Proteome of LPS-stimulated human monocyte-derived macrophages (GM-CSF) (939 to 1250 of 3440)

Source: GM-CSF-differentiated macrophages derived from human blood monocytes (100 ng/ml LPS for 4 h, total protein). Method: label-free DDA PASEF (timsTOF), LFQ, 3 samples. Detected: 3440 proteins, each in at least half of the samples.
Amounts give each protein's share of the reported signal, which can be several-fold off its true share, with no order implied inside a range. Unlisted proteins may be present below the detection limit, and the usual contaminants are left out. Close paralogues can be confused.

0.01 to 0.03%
Palmitoyl-protein thioesterase ABHD10, mitochondrial (ABHD10) [Q9NUJ1]; Low molecular weight phosphotyrosine protein phosphatase (ACP1) [P24666]; Beta-actin-like protein 2 (ACTBL2) [Q562R1]; Beta-centractin (ACTR1B) [P42025]; Adenosine deaminase 2 (ADA2) [Q9NZK5]; Activator of 90 kDa heat shock protein ATPase homolog 1 (AHSA1) [O95433]; Aminoacyl tRNA synthase complex-interacting multifunctional protein 2 (AIMP2) [Q13155]; Aldo-keto reductase family 1 member C3 (AKR1C3) [P42330]; Delta-aminolevulinic acid dehydratase (ALAD) [P13716]; Aldehyde dehydrogenase family 16 member A1 (ALDH16A1) [Q8IZ83]; Aldehyde dehydrogenase family 3 member A2 (ALDH3A2) [P51648]; Polyunsaturated fatty acid 5-lipoxygenase (ALOX5) [P09917]; AP-1 complex subunit beta-1 (AP1B1) [Q10567]; AP-2 complex subunit beta (AP2B1) [P63010]; AP-3 complex subunit mu-1 (AP3M1) [Q9Y2T2]; Acylamino-acid-releasing enzyme (APEH) [P13798]; Rho GTPase-activating protein 17 (ARHGAP17) [Q68EM7]; Rho guanine nucleotide exchange factor 1 (ARHGEF1) [Q92888]; ADP-ribosylation factor-like protein 6-interacting protein 1 (ARL6IP1) [Q15041]; Damage-control phosphatase ARMT1 (ARMT1) [Q9H993]; Aspartyl/asparaginyl beta-hydroxylase (ASPH) [Q12797]; Ubiquitin-like modifier-activating enzyme ATG7 (ATG7) [O95352]; Atlastin-3 (ATL3) [Q6DD88]; ATP synthase peripheral stalk subunit F6, mitochondrial (ATP5PF) [P18859]; V-type proton ATPase 116 kDa subunit a 1 (ATP6V0A1) [Q93050]; V-type proton ATPase subunit F (ATP6V1F) [Q16864]; Apoptosis regulator BAX (BAX) [Q07812].
Tyrosine-protein kinase BAZ1B (BAZ1B) [Q9UIG0]; BH3-interacting domain death agonist (BID) [P55957]; BolA-like protein 2 (BOLA2) [Q9H3K6]; eIF5-mimic protein 2 (BZW1) [Q7L1Q6]; Calpain-2 catalytic subunit (CAPN2) [P17655]; Caprin-1 (CAPRIN1) [Q14444]; CD81 antigen (CD81) [P60033]; CCAAT/enhancer-binding protein beta (CEBPB) [P17676]; Charged multivesicular body protein 5 (CHMP5) [Q9NZZ3]; Probable cytosolic iron-sulfur protein assembly protein CIAO1 (CIAO1) [O76071]; Clathrin interactor 1 (CLINT1) [Q14677]; ATP-dependent Clp protease proteolytic subunit, mitochondrial (CLPP) [Q16740]; Conserved oligomeric Golgi complex subunit 5 (COG5) [Q9UP83]; COP9 signalosome complex subunit 8 (COPS8) [Q99627]; Copine-1 (CPNE1) [Q99829]; Carnitine O-palmitoyltransferase 1, liver isoform (CPT1A) [P50416]; Carnitine O-palmitoyltransferase 2, mitochondrial (CPT2) [P23786]; Carnitine O-acetyltransferase (CRAT) [P43155]; Exportin-2 (CSE1L) [P55060]; Cytochrome P450 1B1 (CYP1B1) [Q16678]; Disabled homolog 2 (DAB2) [P98082]; Dynactin subunit 1 (DCTN1) [Q14203]; Dynactin subunit 4 (DCTN4) [Q9UJW0]; DCN1-like protein 1 (DCUN1D1) [Q96GG9]; L-xylulose reductase (DCXR) [Q7Z4W1]; DNA damage-binding protein 1 (DDB1) [Q16531]; DDRGK domain-containing protein 1 (DDRGK1) [Q96HY6].
ATP-dependent RNA helicase DDX1 (DDX1) [Q92499]; ATP-dependent RNA helicase DDX39A (DDX39A) [O00148]; Density-regulated protein (DENR) [O43583]; Delta(24)-sterol reductase (DHCR24) [Q15392]; Dehydrogenase/reductase SDR family member 4 (DHRS4) [Q9BTZ2]; Dehydrogenase/reductase SDR family member 7 (DHRS7) [Q9Y394]; Dynamin-1-like protein (DNM1L) [O00429]; DNA (cytosine-5)-methyltransferase 1 (DNMT1) [P26358]; 5-hydroxymethyl-dUMP N-hydrolase (DNPH1) [O43598]; Destrin (DSTN) [P60981]; Cytoplasmic dynein 1 intermediate chain 2 (DYNC1I2) [Q13409]; Cytoplasmic dynein 1 light intermediate chain 2 (DYNC1LI2) [O43237]; Dynein light chain roadblock-type 1 (DYNLRB1/DYNLRB2) [Q9NP97]; Ethylmalonyl-CoA decarboxylase (ECHDC1) [Q9NTX5]; EH domain-containing protein 4 (EHD4) [Q9H223]; Eukaryotic translation initiation factor 1A, X-chromosomal (EIF1AX/EIF1AY) [P47813]; Eukaryotic translation initiation factor 3 subunit A (EIF3A) [Q14152]; Eukaryotic translation initiation factor 3 subunit B (EIF3B) [P55884]; Eukaryotic translation initiation factor 3 subunit E (EIF3E) [P60228]; Eukaryotic translation initiation factor 3 subunit F (EIF3F) [O00303]; Eukaryotic translation initiation factor 3 subunit H (EIF3H) [O15372]; Eukaryotic translation initiation factor 3 subunit K (EIF3K) [Q9UBQ5]; Eukaryotic initiation factor 4A-III (EIF4A3) [P38919]; Eukaryotic translation initiation factor 4B (EIF4B) [P23588]; Engulfment and cell motility protein 2 (ELMO2) [Q96JJ3]; Alpha-endosulfine (ENSA) [O43768]; Epidermal growth factor receptor substrate 15 (EPS15) [P42566].
Persulfide dioxygenase ETHE1, mitochondrial (ETHE1) [O95571]; Junctional adhesion molecule A (F11R) [Q9Y624]; Fumarylacetoacetase (FAH) [P16930]; rRNA 2'-O-methyltransferase fibrillarin (FBL) [P22087]; FK506-binding protein 15 (FKBP15) [Q5T1M5]; Flotillin-1 (FLOT1) [O75955]; Formin-like protein 1 (FMNL1) [O95466]; Far upstream element-binding protein 1 (FUBP1) [Q96AE4]; Gamma-aminobutyric acid receptor-associated protein (GABARAP) [O95166]; Trifunctional purine biosynthetic protein adenosine-3 (GART) [P22102]; 1,4-alpha-glucan-branching enzyme (GBE1) [Q04446]; Stalled ribosome sensor GCN1 (GCN1) [Q92616]; Glutamine--fructose-6-phosphate aminotransferase [isomerizing] 1 (GFPT1) [Q06210]; Gamma-glutamylcyclotransferase (GGCT) [O75223]; Beta-galactosidase (GLB1) [P16278]; Glutaredoxin-3 (GLRX3) [O76003]; Glutamine synthetase (GLUL) [P15104]; Mannose-1-phosphate guanylyltransferase catalytic subunit beta (GMPPB) [Q9Y5P6]; GMP synthase [glutamine-hydrolyzing] (GMPS) [P49915]; Guanine nucleotide-binding protein G(i) subunit alpha-3 (GNAI3) [P08754]; Guanine nucleotide-binding protein subunit beta-4 (GNB4) [Q9HAV0]; N-acetylglucosamine-6-sulfatase (GNS) [P15586]; Golgi reassembly-stacking protein 2 (GORASP2) [Q9H8Y8]; Phospholipid hydroperoxide glutathione peroxidase GPX4 (GPX4) [P36969]; Glyoxylate reductase/hydroxypyruvate reductase (GRHPR) [Q9UBQ7]; Gasdermin-E (GSDME) [O60443]; Eukaryotic peptide chain release factor GTP-binding subunit ERF3A (GSPT1) [P15170].
Glutathione S-transferase Mu 1 (GSTM1) [P09488]; General transcription factor IIF subunit 2 (GTF2F2) [P13984]; GDH/6PGL endoplasmic bifunctional protein (H6PD) [O95479]; Hydroxyacyl-coenzyme A dehydrogenase, mitochondrial (HADH) [Q16836]; Hydroxyacylglutathione hydrolase, mitochondrial (HAGH) [Q16775]; Beta-hexosaminidase subunit alpha (HEXA) [P06865]; Hexokinase-1 (HK1) [P19367]; HLA class II histocompatibility antigen, DM beta chain (HLA-DMB) [P28068]; HLA class II histocompatibility antigen, DP alpha 1 chain (HLA-DPA1) [P20036]; Hydroxymethylglutaryl-CoA lyase, mitochondrial (HMGCL) [P35914]; Hydroxymethylglutaryl-CoA synthase, cytoplasmic (HMGCS1) [Q01581]; Heme oxygenase 2 (HMOX2) [P30519]; Heterogeneous nuclear ribonucleoprotein H2 (HNRNPH2) [P55795]; Heterochromatin protein 1-binding protein 3 (HP1BP3) [Q5SSJ5]; Hippocalcin-like protein 1 (HPCAL1/HPCA) [P37235]; Hypoxanthine-guanine phosphoribosyltransferase (HPRT1) [P00492]; Isoleucine--tRNA ligase, mitochondrial (IARS2) [Q9NSE4]; Intercellular adhesion molecule 1 (ICAM1) [P05362]; Isocitrate dehydrogenase [NAD] subunit alpha, mitochondrial (IDH3A) [P50213]; Gamma-interferon-inducible protein 16 (IFI16) [Q16666]; Interleukin-18 (IL18) [Q14116]; Inverted formin-2 (INF2) [Q27J81]; Importin-7 (IPO7) [O95373]; IQ motif and SEC7 domain-containing protein 1 (IQSEC1) [Q6DN90]; Integrin alpha-5 (ITGA5) [P08648]; Integrin alpha-L (ITGAL) [P20701]; Inosine triphosphate pyrophosphatase (ITPA) [Q9BY32].
KH domain-containing, RNA-binding, signal transduction-associated protein 1 (KHDRBS1) [Q07666]; Far upstream element-binding protein 2 (KHSRP) [Q92945]; Endoribonuclease LACTB2 (LACTB2) [Q53H82]; Leucine--tRNA ligase, cytoplasmic (LARS1) [Q9P2J5]; Galectin-2 (LGALS2) [P05162]; Leukocyte immunoglobulin-like receptor subfamily B member 4 (LILRB4) [Q8NHJ6]; Vesicular integral-membrane protein VIP36 (LMAN2) [Q12907]; U6 snRNA-associated Sm-like protein LSm2 (LSM2) [Q9Y333]; U6 snRNA-associated Sm-like protein LSm3 (LSM3) [P62310]; Tyrosine-protein kinase Lyn (LYN) [P07948]; Acyl-protein thioesterase 1 (LYPLA1) [O75608]; Acyl-protein thioesterase 2 (LYPLA2) [O95372]; Cation-dependent mannose-6-phosphate receptor (M6PR) [P20645]; Dolichyl-diphosphooligosaccharide--protein glycosyltransferase subunit MAGT1 (MAGT1) [Q9H0U3]; Mitogen-activated protein kinase 14 (MAPK14) [Q16539]; MAP kinase-activated protein kinase 3 (MAPKAPK3) [Q16644]; Methionine--tRNA ligase, cytoplasmic (MARS1) [P56192]; Muscleblind-like protein 1 (MBNL1) [Q9NR56]; Membrane-bound acylglycerophosphatidylinositol O-acyltransferase MBOAT7 (MBOAT7) [Q96N66]; Myelin basic protein (MBP) [P02686]; NADP-dependent malic enzyme (ME1) [P48163]; NAD-dependent malic enzyme, mitochondrial (ME2) [P23368]; LRP chaperone MESD (MESD) [Q14696]; [F-actin]-monooxygenase MICAL1 (MICAL1) [Q8TDZ2]; MOB kinase activator 1A (MOB1A/MOB1B) [Q9H8S9]; 55 kDa erythrocyte membrane protein (MPP1) [Q00013]; Protein LYRIC (MTDH) [Q86UE4].
Diphosphomevalonate decarboxylase (MVD) [P53602]; Myosin-14 (MYH14) [Q7Z406]; Unconventional myosin-Ig (MYO1G) [B0I1T2]; N-alpha-acetyltransferase 15, NatA auxiliary subunit (NAA15) [Q9BXJ9]; Alpha-N-acetylgalactosaminidase (NAGA) [P17050]; Neutrophil cytosol factor 4 (NCF4) [Q15080]; Nck-associated protein 1-like (NCKAP1L) [P55160]; Nucleolin (NCL) [P19338]; BOS complex subunit NCLN (NCLN) [Q969V3]; Protein NDRG1 (NDRG1) [Q92597]; NADH dehydrogenase [ubiquinone] 1 alpha subcomplex subunit 13 (NDUFA13) [Q9P0J0]; NADH dehydrogenase [ubiquinone] 1 beta subcomplex subunit 10 (NDUFB10) [O96000]; NADH-ubiquinone oxidoreductase 75 kDa subunit, mitochondrial (NDUFS1) [P28331]; Protein NipSnap homolog 2 (NIPSNAP2) [O75323]; Omega-amidase NIT2 (NIT2) [Q9NQR4]; Glycylpeptide N-tetradecanoyltransferase 1 (NMT1) [P30419]; GTPase NRas (NRAS) [P01111]; NSFL1 cofactor p47 (NSFL1C) [Q9UNZ2]; Nuclear migration protein nudC (NUDC) [Q9Y266]; Nuclear transport factor 2 (NUTF2) [P61970]; Ornithine aminotransferase, mitochondrial (OAT) [P04181]; Bifunctional 3'-phosphoadenosine 5'-phosphosulfate synthase 1 (PAPSS1) [O43252]; Gamma-parvin (PARVG) [Q9HBI0]; 28 kDa heat- and acid-stable phosphoprotein (PDAP1) [Q13442]; Pyruvate dehydrogenase E1 component subunit alpha, somatic form, mitochondrial (PDHA1) [P08559]; Prefoldin subunit 2 (PFDN2) [Q9UHV9]; Glycerol-3-phosphate phosphatase (PGP) [A6NDG6].
D-3-phosphoglycerate dehydrogenase (PHGDH) [O43175]; Phosphatidylinositol transfer protein beta isoform (PITPNB) [P48739]; Presequence protease, mitochondrial (PITRM1) [Q5JRX3]; Urokinase plasminogen activator surface receptor (PLAUR) [Q03405]; Phospholipase B-like 1 (PLBD1) [Q6P4A8]; Pyridoxine-5'-phosphate oxidase (PNPO) [Q9NVS9]; Inorganic pyrophosphatase (PPA1) [Q15181]; Peptidyl-prolyl cis-trans isomerase F, mitochondrial (PPIF) [P30405]; Peptidyl-prolyl cis-trans isomerase-like 3 (PPIL3) [Q9H2H8]; Phostensin (PPP1R18) [Q6NYC8]; Serine/threonine-protein phosphatase 2A catalytic subunit alpha isoform (PPP2CA/PPP2CB) [P67775]; Protein kinase C beta type (PRKCB) [P05771]; Pre-mRNA-processing factor 19 (PRPF19) [Q9UMS4]; Pre-mRNA-processing-splicing factor 8 (PRPF8) [Q6P2Q9]; Ribose-phosphate pyrophosphokinase 1 (PRPS1) [P60891]; Proteasome subunit beta type-10 (PSMB10) [P40306]; Proteasome subunit beta type-6 (PSMB6) [P28072]; Proteasome subunit beta type-7 (PSMB7) [Q99436]; Proteasome subunit beta type-9 (PSMB9) [P28065]; 26S proteasome non-ATPase regulatory subunit 1 (PSMD1) [Q99460]; 26S proteasome non-ATPase regulatory subunit 10 (PSMD10) [O75832]; 26S proteasome non-ATPase regulatory subunit 13 (PSMD13) [Q9UNM6]; 26S proteasome non-ATPase regulatory subunit 14 (PSMD14) [O00487]; 26S proteasome non-ATPase regulatory subunit 4 (PSMD4) [P55036]; Paraspeckle component 1 (PSPC1) [Q8WXF1]; Prostaglandin E synthase 2 (PTGES2) [Q9H7Z7]; Serine/threonine-protein phosphatase 2A activator (PTPA) [Q15257].
Tyrosine-protein phosphatase non-receptor type 11 (PTPN11) [Q06124]; Receptor-type tyrosine-protein phosphatase C (PTPRC) [P08575]; Poly(U)-binding-splicing factor PUF60 (PUF60) [Q9UHX1]; Ras-related protein Rab-21 (RAB21) [Q9UL25]; Ras-related protein Rab-5A (RAB5A) [P20339]; UV excision repair protein RAD23 homolog B (RAD23B) [P54727]; Ran-specific GTPase-activating protein (RANBP1) [P43487]; Ran-binding protein 10 (RANBP10) [Q6VN20]; Ras-related protein Rap-2b (RAP2B) [P61225]; RNA-binding protein 3 (RBM3) [P98179]; E3 ubiquitin-protein ligase RBX1 (RBX1) [P62877]; Retinol dehydrogenase 11 (RDH11) [Q8TC12]; Radixin (RDX) [P35241]; Receptor expression-enhancing protein 5 (REEP5) [Q00765]; Rho-related GTP-binding protein RhoC (RHOC) [P08134]; Ribonuclease T2 (RNASET2) [O00584]; E3 ubiquitin-protein ligase RNF13 (RNF13) [O43567]; Ribosomal protein eL42-like (RPL36AL/RPL36A) [Q969Q0]; Ribosomal protein eS27-like (RPS27L) [Q71UM5]; Ribosome-binding protein 1 (RRBP1) [Q9P2E9]; RNA-splicing ligase RtcB homolog (RTCB) [Q9Y3I0]; Small COPII coat GTPase SAR1A (SAR1A) [Q9NR31]; Sarcosine dehydrogenase, mitochondrial (SARDH) [Q9UL12]; SAP domain-containing ribonucleoprotein (SARNP) [P82979]; Serine--tRNA ligase, cytoplasmic (SARS1) [P49591]; SAM and SH3 domain-containing protein 3 (SASH3) [O75995]; Secretory carrier-associated membrane protein 3 (SCAMP3) [O14828].
Protein transport protein Sec23A (SEC23A) [Q15436]; Protein transport protein Sec24C (SEC24C) [P53992]; Protein transport protein Sec31A (SEC31A) [O94979]; Protein sel-1 homolog 1 (SEL1L) [Q9UBV2]; Septin-6 (SEPTIN6) [Q14141]; SERPINE1 mRNA-binding protein 1 (SERBP1) [Q8NC51]; Serpin B8 (SERPINB8) [P50452]; Protein SET (SET/SETSIP) [Q01105]; Splicing factor 3B subunit 1 (SF3B1) [O75533]; SH3 domain-binding protein 1 (SH3BP1) [Q9Y3L3]; Tyrosine-protein phosphatase non-receptor type substrate 1 (SIRPA) [P78324]; Electrogenic aspartate/glutamate antiporter SLC25A13, mitochondrial (SLC25A13) [Q9UJS0]; Spermine synthase (SMS) [P52788]; SNARE-associated protein Snapin (SNAPIN) [O95295]; Small nuclear ribonucleoprotein Sm D3 (SNRPD3) [P62318]; Small nuclear ribonucleoprotein-associated protein N (SNRPN/SNRPB) [P63162]; SPARC (SPARC) [P09486]; Spartin (SPART) [Q8N0X7]; Spectrin alpha chain, non-erythrocytic 1 (SPTAN1) [Q13813]; Proto-oncogene tyrosine-protein kinase Src (SRC) [P12931]; Signal recognition particle subunit SRP72 (SRP72) [O76094]; Serine/arginine-rich splicing factor 1 (SRSF1) [Q07955]; Lupus La protein (SSB) [P05455]; Translocon-associated protein subunit gamma (SSR3) [Q9UNL2]; Stomatin-like protein 2, mitochondrial (STOML2) [Q9UJZ1]; Serine-threonine kinase receptor-associated protein (STRAP) [Q9Y3F4]; Succinate--CoA ligase [ADP/GDP-forming] subunit alpha, mitochondrial (SUCLG1) [P53597].
E3 ubiquitin-protein ligase synoviolin (SYVN1) [Q86TM6]; Translational activator of cytochrome c oxidase 1 (TACO1) [Q9BSH4]; Tapasin (TAPBP) [O15533]; TAR DNA-binding protein 43 (TARDBP) [Q13148]; Tubulin-folding cofactor B (TBCB) [Q99426]; Transducin beta-like protein 2 (TBL2) [Q9Y4P3]; Protein THEMIS2 (THEMIS2) [Q5TEJ8]; Mitochondrial import inner membrane translocase subunit Tim13 (TIMM13) [Q9Y5L4]; Triokinase/FMN cyclase (TKFC) [Q3LXA3]; Transmembrane 9 superfamily member 4 (TM9SF4) [Q92544]; Thioredoxin-related transmembrane protein 1 (TMX1) [Q9H3N1]; Tumor necrosis factor alpha-induced protein 8 (TNFAIP8) [O95379]; TRAF2 and NCK-interacting protein kinase (TNIK) [Q9UKE5]; Toll-interacting protein (TOLLIP) [Q9H0E2]; Mitochondrial import receptor subunit TOM22 homolog (TOMM22) [Q9NS69]; Mitochondrial import receptor subunit TOM70 (TOMM70) [O94826]; Torsin-1A-interacting protein 1 (TOR1AIP1) [Q5JTV8]; Torsin-1A-interacting protein 2 (TOR1AIP2) [Q8NFQ8]; Quinone oxidoreductase PIG3 (TP53I3) [Q53FA7]; E3 ubiquitin/ISG15 ligase TRIM25 (TRIM25) [Q14258]; Thyroid receptor-interacting protein 11 (TRIP11) [Q15643]; Hamartin (TSC1) [Q92574]; Tubulin alpha-4A chain (TUBA4A) [P68366]; Thioredoxin domain-containing protein 12 (TXNDC12) [O95881]; Splicing factor U2AF 65 kDa subunit (U2AF2) [P26368]; Ubiquitin-conjugating enzyme E2 variant 2 (UBE2V2) [Q15819]; UBX domain-containing protein 1 (UBXN1) [Q04323].
Ubiquitin recognition factor in ER-associated degradation protein 1 (UFD1) [Q92890]; UDP-glucose 6-dehydrogenase (UGDH) [O60701]; Cytochrome b-c1 complex subunit Rieske, mitochondrial (UQCRFS1/UQCRFS1P1) [P47985]; Uroporphyrinogen decarboxylase (UROD) [P06132]; Ubiquitin carboxyl-terminal hydrolase 5 (USP5) [P45974]; Protein VAC14 homolog (VAC14) [Q08AM6]; Vacuolar protein sorting-associated protein 26A (VPS26A) [O75436]; Vacuolar protein sorting-associated protein 4B (VPS4B) [O75351]; Vacuolar protein sorting-associated protein VTA1 homolog (VTA1) [Q9NP79]; WASH complex subunit 2A (WASHC2A) [Q641Q2]; WW domain-binding protein 2 (WBP2) [Q969T9]; WD repeat and FYVE domain-containing protein 1 (WDFY1) [Q8IWB7]; Xaa-Pro aminopeptidase 1 (XPNPEP1) [Q9NQW7]; Tyrosine--tRNA ligase, cytoplasmic (YARS1) [P54577]; CAAX prenyl protease 1 homolog (ZMPSTE24) [O75844].